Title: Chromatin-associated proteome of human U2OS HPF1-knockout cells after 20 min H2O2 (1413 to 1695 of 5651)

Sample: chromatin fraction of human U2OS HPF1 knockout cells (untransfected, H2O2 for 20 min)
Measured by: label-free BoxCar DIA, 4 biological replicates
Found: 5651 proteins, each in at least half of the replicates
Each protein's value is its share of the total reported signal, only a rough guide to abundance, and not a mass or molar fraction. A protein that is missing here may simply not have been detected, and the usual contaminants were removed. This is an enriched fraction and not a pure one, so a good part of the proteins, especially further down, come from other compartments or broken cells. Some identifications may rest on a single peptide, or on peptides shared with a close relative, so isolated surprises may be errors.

CWC25 – Pre-mRNA-splicing factor CWC25 homolog	89 ppm, known location: nucleus
MCCC2 – Methylcrotonoyl-CoA carboxylase beta chain, mitochondrial	89 ppm, known location: mitochondrion
NHSL3 – NHS-like protein 3	89 ppm
ARL6IP1 – ADP-ribosylation factor-like protein 6-interacting protein 1	89 ppm, known location: endomembrane system and endoplasmic reticulum
MRPS12 – Small ribosomal subunit protein uS12m	89 ppm, known location: mitochondrion
ETF1 – Eukaryotic peptide chain release factor subunit 1	89 ppm, known location: cytoplasm
CSDE1 – Cold shock domain-containing protein E1	89 ppm, known location: cytoplasm and stress granule
TNS1 – Tensin-1	89 ppm, known location: cell surface and cell junction
ATP5ME – ATP synthase F(0) complex subunit e, mitochondrial	89 ppm, known location: mitochondrion
TSC2 – Tuberin	89 ppm, known location: lysosome and cytoplasm
HDGFL3 – Hepatoma-derived growth factor-related protein 3	89 ppm, known location: nucleus
PRKAA1 – 5'-AMP-activated protein kinase catalytic subunit alpha-1	88 ppm, known location: cytoplasm and nucleus
TASOR – Protein TASOR	88 ppm, known location: nucleus and chromosome
YY1 – Transcriptional repressor protein YY1	88 ppm, known location: nucleus
CDC40 – Pre-mRNA-processing factor 17	88 ppm, known location: nucleus
PLD3 – 5'-3' exonuclease PLD3	88 ppm, known location: endoplasmic reticulum and lysosome
EBNA1BP2 – Probable rRNA-processing protein EBP2	88 ppm, known location: nucleus and nucleolus
SRPRB – Signal recognition particle receptor subunit beta	88 ppm, known location: endoplasmic reticulum
CETN2 – Centrin-2	88 ppm, known location: cytoplasm and cytoskeleton
TXLNA – Alpha-taxilin	88 ppm
OGT – UDP-N-acetylglucosamine--peptide N-acetylglucosaminyltransferase 110 kDa subunit	88 ppm, known location: nucleus and cytoplasm
SRP72 – Signal recognition particle subunit SRP72	88 ppm, known location: cytoplasm and endoplasmic reticulum
SET – Protein SET	88 ppm, known location: cytoplasm and cytosol
DIDO1 – Death-inducer obliterator 1	88 ppm, known location: cytoplasm and nucleus
CGGBP1 – CGG triplet repeat-binding protein 1	88 ppm, known location: nucleus
TFIP11 – Tuftelin-interacting protein 11	88 ppm, known location: cytoplasm and nucleus
STT3A – Dolichyl-diphosphooligosaccharide--protein glycosyltransferase subunit STT3A	88 ppm, known location: endoplasmic reticulum
RAVER1 – Ribonucleoprotein PTB-binding 1	87 ppm, known location: nucleus and cytoplasm
BAZ1A – Bromodomain adjacent to zinc finger domain protein 1A	87 ppm, known location: nucleus
EIF3D – Eukaryotic translation initiation factor 3 subunit D	87 ppm, known location: cytoplasm
KLHL7 – Kelch-like protein 7	87 ppm, known location: nucleus and cytoplasm
ARHGEF17 – Rho guanine nucleotide exchange factor 17	87 ppm
EIF2AK2 – Interferon-induced, double-stranded RNA-activated protein kinase	87 ppm, known location: cytoplasm and nucleus
CENPN – Centromere protein N	87 ppm, known location: nucleus and chromosome
EHD1 – EH domain-containing protein 1	87 ppm, known location: recycling endosome membrane and early endosome membrane
DYNC1H1 – Cytoplasmic dynein 1 heavy chain 1	87 ppm, known location: cytoplasm and cytoskeleton
NAPA – Alpha-soluble NSF attachment protein	87 ppm, known location: cell membrane
KIF22 – Kinesin-like protein KIF22	87 ppm, known location: nucleus and cytoplasm
NDUFB4 – NADH dehydrogenase [ubiquinone] 1 beta subcomplex subunit 4	87 ppm, known location: mitochondrion
RPL13A – Large ribosomal subunit protein uL13	87 ppm, known location: cytoplasm
RAB10 – Ras-related protein Rab-10	87 ppm, known location: cytoplasmic vesicle membrane and Golgi
UTP23 – rRNA-processing protein UTP23 homolog	87 ppm, known location: nucleus and nucleolus
DERL1 – Derlin-1	86 ppm, known location: endoplasmic reticulum
PSMC2 – 26S proteasome regulatory subunit 7	86 ppm, known location: cytoplasm
SHQ1 – Protein SHQ1 homolog	86 ppm, known location: cytoplasm and cytosol
NAXE – NAD(P)H-hydrate epimerase	86 ppm, known location: mitochondrion and secreted
GTF3C3 – General transcription factor 3C polypeptide 3	86 ppm, known location: nucleus
SETD2 – Histone-lysine N-methyltransferase SETD2	86 ppm, known location: nucleus and chromosome
FASTKD2 – FAST kinase domain-containing protein 2, mitochondrial	86 ppm, known location: mitochondrion
NFYC – Nuclear transcription factor Y subunit gamma	86 ppm, known location: nucleus
LRWD1 – Leucine-rich repeat and WD repeat-containing protein 1	86 ppm, known location: nucleus and chromosome
PLP2 – Proteolipid protein 2	85 ppm, known location: membrane
BAIAP2L1 – BAR/IMD domain-containing adapter protein 2-like 1	85 ppm, known location: cytoplasm and cytoskeleton
PCID2 – PCI domain-containing protein 2	85 ppm, known location: cytoplasm and nucleus
EHMT1 – Histone-lysine N-methyltransferase EHMT1	85 ppm, known location: nucleus and chromosome
FCF1 – rRNA-processing protein FCF1 homolog	85 ppm, known location: nucleus and nucleolus
DHX37 – Probable ATP-dependent RNA helicase DHX37	85 ppm, known location: nucleus and nucleolus
MYO9A – Unconventional myosin-IXa	85 ppm, known location: membrane and cytoplasm
EIF4G1 – Eukaryotic translation initiation factor 4 gamma 1	85 ppm, known location: cytoplasm and nucleus
RBBP5 – Retinoblastoma-binding protein 5	85 ppm, known location: nucleus
STMN1 – Stathmin	85 ppm, known location: cytoplasm and cytoskeleton
POLR2J – DNA-directed RNA polymerase II subunit RPB11-a	85 ppm, known location: nucleus
MAPRE1 – Microtubule-associated protein RP/EB family member 1	85 ppm, known location: cytoplasm and cytoskeleton
TRMT10C – tRNA methyltransferase 10 homolog C	84 ppm, known location: mitochondrion
SUCLG1 – Succinate--CoA ligase [ADP/GDP-forming] subunit alpha, mitochondrial	84 ppm, known location: mitochondrion
GNAI2/GNAI3/GNAO1/… – Guanine nucleotide-binding protein G(i) subunit alpha-2	84 ppm, known location: cytoplasm and cytoskeleton
PRP4K – Serine/threonine-protein kinase PRP4 homolog	84 ppm, known location: nucleus and chromosome
CENPT – Centromere protein T	84 ppm, known location: nucleus and chromosome
YAP1 – Transcriptional coactivator YAP1	84 ppm, known location: cytoplasm and nucleus
KARS1 – Lysine--tRNA ligase	84 ppm, known location: cytoplasm and cytosol
NSMCE3 – Non-structural maintenance of chromosomes element 3 homolog	84 ppm, known location: cytoplasm and nucleus
DENR – Density-regulated protein	84 ppm, known location: cytoplasm
MRE11 – Double-strand break repair protein MRE11	84 ppm, known location: nucleus and chromosome
TGIF2LX – Homeobox protein TGIF2LX	84 ppm, known location: nucleus
QARS1 – Glutamine--tRNA ligase	84 ppm, known location: cytoplasm and cytosol
BCAM – Basal cell adhesion molecule	84 ppm, known location: cell membrane
NELFE – Negative elongation factor E	83 ppm, known location: nucleus and chromosome
SIN3A – Paired amphipathic helix protein Sin3a	83 ppm, known location: nucleus and nucleolus
CLIC1 – Chloride intracellular channel protein 1	83 ppm, known location: nucleus and cytoplasm
SERBP1 – SERPINE1 mRNA-binding protein 1	83 ppm, known location: cytoplasm and nucleus
MAFG/MAFK/MAFF – Transcription factor MafG	83 ppm, known location: nucleus
RPS23 – Small ribosomal subunit protein uS12	83 ppm, known location: cytoplasm and cytosol
MPG – DNA-3-methyladenine glycosylase	83 ppm, known location: cytoplasm and mitochondrion
MAP1LC3B2/MAP1LC3B – Microtubule-associated protein 1 light chain 3 beta 2	83 ppm, known location: cytoplasmic vesicle and autophagosome membrane
PLXNB2 – Plexin-B2	83 ppm, known location: cell membrane
USP3 – Ubiquitin carboxyl-terminal hydrolase 3	83 ppm, known location: nucleus and cytoplasm
YWHAE – 14-3-3 protein epsilon	83 ppm, known location: nucleus and cytoplasm
TOMM34 – Mitochondrial import receptor subunit TOM34	83 ppm, known location: cytoplasm and mitochondrion
ACTG1 – Actin, cytoplasmic 2	82 ppm
CENPI – Centromere protein I	82 ppm, known location: nucleus and chromosome
G6PD – Glucose-6-phosphate 1-dehydrogenase	82 ppm, known location: cytoplasm and cytosol
CCDC9B – Coiled-coil domain-containing protein 9B	82 ppm
DHCR7 – 7-dehydrocholesterol reductase	82 ppm, known location: endoplasmic reticulum
DUT – Deoxyuridine 5'-triphosphate nucleotidohydrolase, mitochondrial	82 ppm, known location: nucleus and mitochondrion
SLC25A6 – ADP/ATP translocase 3	82 ppm, known location: mitochondrion and membrane
ACTG2 – Actin, gamma-enteric smooth muscle	82 ppm, seen in 3 of 4, known location: cytoplasm and cytoskeleton
MVP – Major vault protein	82 ppm, known location: cytoplasm and nucleus
NIPBL – Nipped-B-like protein	82 ppm, known location: nucleus and chromosome
RAB6A – Ras-related protein Rab-6A	82 ppm, known location: Golgi and cytoplasmic vesicle
ZNF280D/ZNF280B/ZNF280C – Zinc finger protein 280D	82 ppm, known location: nucleus
SUPV3L1 – ATP-dependent RNA helicase SUPV3L1, mitochondrial	82 ppm, known location: nucleus and mitochondrion
RAI14 – Ankycorbin	81 ppm, known location: cytoplasm and cytoskeleton
FADS2 – Acyl-CoA 6-desaturase	81 ppm, known location: endoplasmic reticulum
SAP30BP – SAP30-binding protein	81 ppm, known location: nucleus
ZNF593 – Zinc finger protein 593	81 ppm, seen in 3 of 4, known location: nucleus and nucleolus
CNN2 – Calponin-2	81 ppm
COX6C – Cytochrome c oxidase subunit 6C	81 ppm, known location: mitochondrion
TM9SF3 – Transmembrane 9 superfamily member 3	81 ppm, known location: membrane
CTNNA2/CTNNA1 – Catenin alpha-2	81 ppm, known location: cell membrane and cytoplasm
EIF3H – Eukaryotic translation initiation factor 3 subunit H	81 ppm, known location: cytoplasm
GPKOW – G-patch domain and KOW motifs-containing protein	81 ppm, known location: nucleus
NSMCE2 – E3 SUMO-protein ligase NSE2	81 ppm, known location: nucleus and chromosome
OCLN – Occludin	81 ppm, known location: cell membrane and cell junction
MRPL38 – Large ribosomal subunit protein mL38	81 ppm, known location: mitochondrion
ZYX – Zyxin	80 ppm, known location: cytoplasm and cytoskeleton
THBS1 – Thrombospondin-1	80 ppm, known location: secreted and cell surface
C5orf24 – UPF0461 protein C5orf24	80 ppm
NENF – Neudesin	80 ppm, known location: secreted and extracellular space
RBM19 – Probable RNA-binding protein 19	80 ppm, known location: nucleus and nucleolus
GOLPH3 – Golgi phosphoprotein 3	80 ppm, known location: Golgi and mitochondrion
NUCKS1 – Nuclear ubiquitous casein and cyclin-dependent kinase substrate 1	80 ppm, known location: nucleus and chromosome
EIF3E – Eukaryotic translation initiation factor 3 subunit E	80 ppm, known location: cytoplasm and nucleus
AATF – Protein AATF	80 ppm, known location: nucleus and nucleolus
RUNX1 – Runt-related transcription factor 1	80 ppm, known location: nucleus
YWHAH – 14-3-3 protein eta	80 ppm
GGH – Gamma-glutamyl hydrolase	80 ppm, known location: secreted and extracellular space
SMC2 – Structural maintenance of chromosomes protein 2	80 ppm, known location: nucleus and cytoplasm
RFX1/RFX2 – MHC class II regulatory factor RFX1	80 ppm, known location: nucleus
NAP1L1 – Nucleosome assembly protein 1-like 1	80 ppm, known location: nucleus and melanosome
WDR5 – WD repeat-containing protein 5	80 ppm, known location: nucleus
PARD6G/PARD6B – Partitioning defective 6 homolog gamma	80 ppm, known location: cytoplasm and cell membrane
MRPL53 – Large ribosomal subunit protein mL53	80 ppm, known location: mitochondrion
ALDH4A1 – Delta-1-pyrroline-5-carboxylate dehydrogenase, mitochondrial	79 ppm, known location: mitochondrion
NSA2 – Ribosome biogenesis protein NSA2 homolog	79 ppm, known location: nucleus and nucleolus
SLC1A5 – Neutral amino acid transporter B(0)	79 ppm, known location: cell membrane and melanosome
RARS1 – Arginine--tRNA ligase, cytoplasmic	79 ppm, known location: cytoplasm and cytosol
H2AC20/H2AC18 – Histone H2A type 2-C	79 ppm, known location: nucleus and chromosome
GTF3C5 – General transcription factor 3C polypeptide 5	79 ppm, known location: nucleus
MEN1 – Menin	79 ppm, known location: nucleus
SAR1A – Small COPII coat GTPase SAR1A	79 ppm, known location: endoplasmic reticulum and Golgi
COMTD1 – Catechol O-methyltransferase domain-containing protein 1	79 ppm, known location: membrane
SMCHD1 – Structural maintenance of chromosomes flexible hinge domain-containing protein 1	79 ppm, known location: chromosome
C1QBP – Complement component 1 Q subcomponent-binding protein, mitochondrial	79 ppm, known location: mitochondrion and nucleus
UGGT1 – UDP-glucose:glycoprotein glucosyltransferase 1	79 ppm, known location: endoplasmic reticulum
TST – Thiosulfate sulfurtransferase	79 ppm, known location: mitochondrion
GPATCH4 – G patch domain-containing protein 4	79 ppm
SMC4 – Structural maintenance of chromosomes protein 4	79 ppm, known location: nucleus and cytoplasm
PINX1 – PIN2/TERF1-interacting telomerase inhibitor 1	79 ppm, known location: nucleus and nucleolus
CRYZ – Quinone oxidoreductase	79 ppm, known location: cytoplasm
ARF6 – ADP-ribosylation factor 6	79 ppm, known location: cytoplasm and cytosol
RPP25L – Ribonuclease P protein subunit p25-like protein	78 ppm, known location: nucleus
BRD1 – Bromodomain-containing protein 1	78 ppm, known location: nucleus and chromosome
CMC2 – COX assembly mitochondrial protein 2 homolog	78 ppm, known location: mitochondrion
RPA2 – Replication protein A 32 kDa subunit	78 ppm, known location: nucleus and pml body
CHAF1B – Chromatin assembly factor 1 subunit B	78 ppm, known location: nucleus and cytoplasm
EIF2S2 – Eukaryotic translation initiation factor 2 subunit 2	78 ppm, known location: cytoplasm and cytosol
PML – Protein PML	78 ppm, known location: nucleus and nucleoplasm
PSMD2 – 26S proteasome non-ATPase regulatory subunit 2	78 ppm
NDUFS1 – NADH-ubiquinone oxidoreductase 75 kDa subunit, mitochondrial	78 ppm, known location: mitochondrion
RAD18 – E3 ubiquitin-protein ligase RAD18	78 ppm, known location: nucleus and cytoplasm
PDAP1 – 28 kDa heat- and acid-stable phosphoprotein	78 ppm
WBP4 – WW domain-binding protein 4	78 ppm, known location: nucleus
POLR1B – DNA-directed RNA polymerase I subunit RPA2	78 ppm, known location: nucleus and nucleolus
MRPS18B – Small ribosomal subunit protein mS40	78 ppm, known location: mitochondrion
PAXBP1 – PAX3- and PAX7-binding protein 1	77 ppm, known location: nucleus
SCAF4/SCAF8 – SR-related and CTD-associated factor 4	77 ppm, known location: nucleus
PDF – Peptide deformylase, mitochondrial	77 ppm, known location: mitochondrion
ATP6AP1 – V-type proton ATPase subunit S1	77 ppm, known location: endoplasmic reticulum and cytoplasmic vesicle
NNT – NAD(P) transhydrogenase, mitochondrial	77 ppm, known location: mitochondrion
ORC1 – Origin recognition complex subunit 1	77 ppm, known location: nucleus
SEPTIN8/SEPTIN11/SEPTIN10 – Septin-8	77 ppm, known location: cytoplasm and cytoskeleton
ENY2 – Transcription and mRNA export factor ENY2	77 ppm, known location: nucleus and nucleoplasm
MISP – Mitotic interactor and substrate of PLK1	77 ppm, known location: cell junction and focal adhesion
AGPS – Alkyldihydroxyacetonephosphate synthase, peroxisomal	77 ppm, known location: peroxisome
CHLSN – Protein cholesin	77 ppm, known location: secreted
NUP62 – Nuclear pore glycoprotein p62	77 ppm, known location: nucleus and nuclear pore complex
KGD4 – Alpha-ketoglutarate dehydrogenase component 4	77 ppm, known location: mitochondrion
ISG20L2 – Interferon-stimulated 20 kDa exonuclease-like 2	77 ppm, known location: nucleus and nucleolus
POLR2K – DNA-directed RNA polymerases I, II, and III subunit RPABC4	76 ppm, known location: nucleus and nucleolus
CHD2 – Chromodomain-helicase-DNA-binding protein 2	76 ppm, known location: nucleus
CORO7 – Coronin-7	76 ppm, known location: Golgi and cytoplasmic vesicle
PHGDH – D-3-phosphoglycerate dehydrogenase	76 ppm
AK4 – Adenylate kinase 4, mitochondrial	76 ppm, known location: mitochondrion
SDHA – Succinate dehydrogenase [ubiquinone] flavoprotein subunit, mitochondrial	76 ppm, known location: mitochondrion
CENPB – Major centromere autoantigen B	76 ppm, known location: nucleus and chromosome
CYCS – Cytochrome c	76 ppm, known location: mitochondrion
ATP5PB – ATP synthase peripheral stalk subunit b, mitochondrial	76 ppm, known location: mitochondrion
PPA2 – Inorganic pyrophosphatase 2, mitochondrial	76 ppm, known location: mitochondrion
CERS2 – Ceramide synthase 2	76 ppm, known location: endoplasmic reticulum
GLIPR2 – Golgi-associated plant pathogenesis-related protein 1	76 ppm, known location: Golgi
DR1 – Protein Dr1	76 ppm, known location: nucleus
TMED5 – Transmembrane emp24 domain-containing protein 5	76 ppm, known location: endoplasmic reticulum and Golgi
UFC1 – Ubiquitin-fold modifier-conjugating enzyme 1	76 ppm
TMEM30A – Cell cycle control protein 50A	75 ppm, known location: membrane and cell membrane
PDHX – Pyruvate dehydrogenase protein X component, mitochondrial	75 ppm, known location: mitochondrion
CAVIN2 – Caveolae-associated protein 2	75 ppm, known location: cytoplasm and cytosol
HNRNPLL – Heterogeneous nuclear ribonucleoprotein L-like	75 ppm
UBE2V1/UBE2V2 – Ubiquitin-conjugating enzyme E2 variant 1	75 ppm, known location: nucleus
ZNF362/ZNF384 – Zinc finger protein 362	75 ppm, known location: nucleus
CYP51A1 – Lanosterol 14-alpha demethylase	75 ppm, known location: endoplasmic reticulum and microsome membrane
MRPL39 – Large ribosomal subunit protein mL39	75 ppm, known location: mitochondrion
ARL8B – ADP-ribosylation factor-like protein 8B	75 ppm, known location: late endosome membrane and lysosome
CYRIB – CYFIP-related Rac1 interactor B	75 ppm, known location: membrane and mitochondrion
MRPS22 – Small ribosomal subunit protein mS22	75 ppm, known location: mitochondrion
SLC30A1 – Proton-coupled zinc antiporter SLC30A1	75 ppm, known location: cell membrane and basolateral cell membrane
MYLK – Myosin light chain kinase, smooth muscle	75 ppm, known location: cytoplasm and cell projection
TPI1 – Triosephosphate isomerase	75 ppm, known location: cytoplasm
NT5DC2 – 5'-nucleotidase domain-containing protein 2	75 ppm, known location: cytoplasm
LIMS1 – LIM and senescent cell antigen-like-containing domain protein 1	75 ppm, known location: cell junction and focal adhesion
SNX3 – Sorting nexin-3	75 ppm, known location: early endosome and cytoplasmic vesicle
DDX6 – Probable ATP-dependent RNA helicase DDX6	75 ppm, known location: cytoplasm and p-body
DAB2 – Disabled homolog 2	75 ppm, known location: cytoplasm and cytoplasmic vesicle
TOMM40 – Mitochondrial import receptor subunit TOM40 homolog	75 ppm, known location: mitochondrion
MEAF6 – Chromatin modification-related protein MEAF6	74 ppm, known location: nucleus and nucleolus
SBDS – Ribosome maturation protein SBDS	74 ppm, known location: cytoplasm and nucleus
YARS1 – Tyrosine--tRNA ligase, cytoplasmic	74 ppm, known location: cytoplasm and nucleus
ATAD3A – ATPase family AAA domain-containing protein 3A	74 ppm, known location: mitochondrion
ING5 – Inhibitor of growth protein 5	74 ppm, known location: nucleus and chromosome
PDLIM3 – PDZ and LIM domain protein 3	74 ppm, known location: cytoplasm and myofibril
MAPK1 – Mitogen-activated protein kinase 1	74 ppm, known location: cytoplasm and cytoskeleton
BRPF3 – Bromodomain and PHD finger-containing protein 3	74 ppm, known location: nucleus
ACOT9 – Acyl-coenzyme A thioesterase 9, mitochondrial	74 ppm, known location: mitochondrion
CDC37 – Hsp90 co-chaperone Cdc37	74 ppm, known location: cytoplasm
MCTS1 – Malignant T-cell-amplified sequence 1	74 ppm, known location: cytoplasm
ATP6V1G1 – V-type proton ATPase subunit G 1	74 ppm, known location: apical cell membrane
OGDHL – 2-oxoglutarate dehydrogenase-like, mitochondrial	74 ppm, known location: mitochondrion
PSMA7 – Proteasome subunit alpha type-7	74 ppm, known location: cytoplasm and nucleus
MRPL4 – Large ribosomal subunit protein uL4m	74 ppm, known location: mitochondrion
NUP133 – Nuclear pore complex protein Nup133	74 ppm, known location: nucleus and nuclear pore complex
AKAP17A – A-kinase anchor protein 17A	74 ppm, known location: nucleus
MRPL58 – Large ribosomal subunit protein mL62	74 ppm, known location: mitochondrion
L1CAM – Neural cell adhesion molecule L1	74 ppm, known location: cell membrane and cell projection
HARS1/HARS2 – Histidine--tRNA ligase, cytoplasmic	74 ppm, known location: cytoplasm
EIF3K – Eukaryotic translation initiation factor 3 subunit K	74 ppm, known location: nucleus and cytoplasm
IL18 – Interleukin-18	74 ppm, known location: cytoplasm and cytosol
ARID1B – AT-rich interactive domain-containing protein 1B	74 ppm, known location: nucleus
ETV6 – Transcription factor ETV6	73 ppm, known location: nucleus
SPRYD4 – SPRY domain-containing protein 4	73 ppm
CISD2 – CDGSH iron-sulfur domain-containing protein 2	73 ppm, known location: endoplasmic reticulum and mitochondrion
PHRF1 – PHD and RING finger domain-containing protein 1	73 ppm
OPA1 – Dynamin-like GTPase OPA1, mitochondrial	73 ppm, known location: mitochondrion
RAB14 – Ras-related protein Rab-14	73 ppm, known location: recycling endosome and early endosome membrane
CLIC4 – Chloride intracellular channel protein 4	73 ppm, known location: cytoplasm and cytoskeleton
TERF2 – Telomeric repeat-binding factor 2	73 ppm, known location: nucleus and chromosome
PPA1 – Inorganic pyrophosphatase	73 ppm, known location: cytoplasm
TIMM50 – Mitochondrial import inner membrane translocase subunit TIM50	73 ppm, known location: mitochondrion and nucleus
POGLUT1 – Protein O-glucosyltransferase 1	73 ppm, known location: endoplasmic reticulum
TAPBP – Tapasin	73 ppm, known location: endoplasmic reticulum
DHX16 – Pre-mRNA-splicing factor ATP-dependent RNA helicase DHX16	73 ppm, known location: nucleus and nucleoplasm
DYNLRB1 – Dynein light chain roadblock-type 1	73 ppm, known location: cytoplasm and cytoskeleton
RPS15 – Small ribosomal subunit protein uS19	73 ppm, known location: cytoplasm
PURB – Transcriptional regulator protein Pur-beta	73 ppm, known location: nucleus
AKAP8 – A-kinase anchor protein 8	73 ppm, known location: nucleus and nucleolus
BOP1 – Ribosome biogenesis protein BOP1	73 ppm, known location: nucleus and nucleolus
HACD3 – Very-long-chain (3R)-3-hydroxyacyl-CoA dehydratase 3	72 ppm, known location: endoplasmic reticulum
CAV1 – Caveolin-1	72 ppm, known location: Golgi and cell membrane
LRRFIP2 – Leucine-rich repeat flightless-interacting protein 2	72 ppm
NARS1 – Asparagine--tRNA ligase, cytoplasmic	72 ppm, known location: cytoplasm
RBMS3 – RNA-binding motif, single-stranded-interacting protein 3	72 ppm, known location: cytoplasm
GSTK1 – Glutathione S-transferase kappa 1	72 ppm, known location: peroxisome
GATD3 – Glutamine amidotransferase-like class 1 domain-containing protein 3, mitochondrial	72 ppm, known location: mitochondrion
NDUFB11 – NADH dehydrogenase [ubiquinone] 1 beta subcomplex subunit 11, mitochondrial	72 ppm, known location: mitochondrion
UTP3 – Something about silencing protein 10	72 ppm, known location: nucleus and nucleolus
RPS10 – Small ribosomal subunit protein eS10	72 ppm, known location: cytoplasm and nucleus
EXOSC8 – Exosome complex component RRP43	72 ppm, known location: cytoplasm and nucleus
LRP1 – Prolow-density lipoprotein receptor-related protein 1	72 ppm, known location: cell membrane and membrane
DHX36 – ATP-dependent DNA/RNA helicase DHX36	72 ppm, known location: nucleus and cytoplasm
NACA – Nascent polypeptide-associated complex subunit alpha, muscle-specific form	72 ppm, known location: cytoplasm and nucleus
OSBP – Oxysterol-binding protein 1	72 ppm, known location: cytoplasm and cytosol
HAPLN1 – Hyaluronan and proteoglycan link protein 1	71 ppm, known location: secreted and extracellular space
DPF2 – Zinc finger protein ubi-d4	71 ppm, known location: nucleus and cytoplasm
HLTF – Helicase-like transcription factor	71 ppm, known location: cytoplasm and nucleus
MTPAP – Poly(A) RNA polymerase, mitochondrial	71 ppm, known location: cytoplasm and mitochondrion
ANP32A – Acidic leucine-rich nuclear phosphoprotein 32 family member A	71 ppm, known location: nucleus and cytoplasm
SDF2 – Stromal cell-derived factor 2	71 ppm, known location: secreted
SLC7A1 – High affinity cationic amino acid transporter 1	71 ppm, known location: cell membrane
ABI1 – Abl interactor 1	71 ppm, known location: cytoplasm and nucleus
CPD – Carboxypeptidase D	71 ppm, known location: cell membrane
YWHAG – 14-3-3 protein gamma	71 ppm, known location: cytoplasm and cytosol
EIF4G2 – Eukaryotic translation initiation factor 4 gamma 2	71 ppm
UBFD1 – Ubiquitin domain-containing protein UBFD1	71 ppm
NUMB/NUMBL – Protein numb homolog	71 ppm, known location: cell membrane and endosome membrane
SMAD3/SMAD2 – Mothers against decapentaplegic homolog 3	71 ppm, known location: cytoplasm and nucleus